A0A0K8R3X9 – Putative metalloexopeptidase in Ixodes ricinus

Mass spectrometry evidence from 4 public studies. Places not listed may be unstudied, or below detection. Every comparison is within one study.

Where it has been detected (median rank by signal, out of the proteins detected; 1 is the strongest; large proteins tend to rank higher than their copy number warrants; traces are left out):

  midgut — no. 250 of 810 (4 studies, 240 to 380)

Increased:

  fully fed vs unfed — midgut of Ixodes ricinus nymphs — 12-fold (n=3)

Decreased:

  1 day of feeding vs unfed — midgut of adult female Ixodes ricinus ticks — 2-fold (n=3)
  4 days after detachment vs unfed — midgut of adult female Ixodes ricinus ticks — 2.9-fold (n=3)